**Caenorhabditis elegans Translation initiation factor eIF2B subunit beta (CELE_Y47H9C.7) [Q9XWD5]**

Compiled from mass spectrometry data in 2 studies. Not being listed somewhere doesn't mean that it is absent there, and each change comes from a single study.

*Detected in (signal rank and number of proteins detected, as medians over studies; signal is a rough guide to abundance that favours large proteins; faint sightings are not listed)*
- whole organism | rank 2000 of 3800 (1 study)
- larva | rank 1900 of 3300 (1 study)

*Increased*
- whole daf-2(e1370) mutant Caenorhabditis elegans larvae; L3 larvae (exiting dauer) vs dauer larvae: 8.9x (n=3)